**Male-derived proteins in the insoluble atrium fraction of Anopheles gambiae females 24 hours after mating**

Female Anopheles gambiae were raised as larvae on yeast grown with 15N as the only nitrogen source, so their own proteins carry a heavy label. These females were mated with unlabelled males, and the atria of mated females were dissected 24 hours later. The atria were homogenised and the insoluble pellet was analysed. Because the search matched unlabelled peptides, the proteins detected are mostly those delivered by the male during copulation: seminal fluid, the mating plug and sperm.

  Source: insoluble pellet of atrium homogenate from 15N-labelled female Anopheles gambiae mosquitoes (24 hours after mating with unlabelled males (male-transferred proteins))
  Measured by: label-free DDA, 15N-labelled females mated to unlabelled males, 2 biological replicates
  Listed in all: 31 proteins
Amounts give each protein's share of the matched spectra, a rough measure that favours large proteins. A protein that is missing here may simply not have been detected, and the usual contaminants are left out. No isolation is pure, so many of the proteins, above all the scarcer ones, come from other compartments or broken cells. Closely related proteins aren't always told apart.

1. Tubulin beta chain (A0A1S4GYS5)	16%
2. Transglutaminase (AGAP009099) [D2K8K8]	14%
3. Tubulin alpha chain (AgaP_AGAP010971) [Q7PSI5]	10%
4. Cytosol aminopeptidase (A0A1S4GWM4)	10%
5. Cytosol aminopeptidase (1281173) [Q7PYI2]	9.1%
6. Plugin (AGAP009368) [D2K8K7]	5.1%
7. AGAP007041-PA (1270061) [Q7QIS4]	4.6%
8. AGAP003340-PA (5667483) [A7UTC3]	3.6%
9. Ultrahigh sulfur keratin-associated protein (A0A903XL31)	3.4%
10. ATP synthase subunit alpha (1274812) [Q7PHI8]	2.6%
11. ADP/ATP translocase (A0A1S4GT67)	2.3%
12. ATP synthase subunit beta (A0A1S4H8F8)	2.2%
13. Venom allergen-1 (1277030) [Q7Q5I3]	2.2%
14. Glutamate dehydrogenase (1275909) [Q7PPE1]	2%
15. Glucosylceramidase (1281524) [Q7PXX9]	1.6%
16. AGAP006099-PA (1276772) [Q7Q609]	1.2%
17. Cytochrome c oxidase subunit 2 (COII) [P34840]	1.2%
18. AGAP009354-PA (AgaP_AGAP009354) [Q5TVI6]	1.1%
19. arginine kinase (1281083) [Q7PYN5]	1%
20. trypsin (3291691) [Q5TQD6]	0.8%
21. Ultrahigh sulfur keratin-associated protein (A0A903XLK9)	0.8%
22. ABC-type glutathione-S-conjugate transporter (AgaP_AGAP008437) [Q7PN35]	0.65%, detected in 1 of 2
23. trypsin (A0A1S4HDP3)	0.57%, detected in 1 of 2
24. AGAP003120-PA (AgaP_AGAP003120) [Q7QBL0]	0.49%, detected in 1 of 2
25. Uncharacterized protein (A0A1S4HDH4)	0.49%, detected in 1 of 2
26. AGAP001620-PA (1281554) [Q7PXV7]	0.39%
27. AGAP009833-PA (VDAC) [Q8T4K0]	0.39%
28. Glutamine synthetase (AgaP_AGAP008988) [Q7PWF1]	0.33%, detected in 1 of 2
29. AGAP005791-PA (1276457) [Q7Q6K6]	0.33%, detected in 1 of 2
30. Kazal-like domain-containing protein (A0A2Y9D2E2)	0.24%, detected in 1 of 2
31. Dihydrolipoyllysine-residue succinyltransferase component of 2-oxoglutarate dehydrogenase complex, mitochondrial (1270895) [Q7PSM6]	0.24%, detected in 1 of 2

Transglutaminase and plugin rank near the top; in Anopheles the male transglutaminase cross-links plugin to form the mating plug, which fits an insoluble fraction. Tubulins and mitochondrial proteins such as ATP synthase subunits and the ADP/ATP translocase probably come from transferred sperm. The females' labelling was not complete, so a few unlabelled female proteins may also appear. The values are each protein's share of the spectral abundance in its run (normalized spectral abundance factor), so they give relative proportions among the detected proteins, not absolute amounts.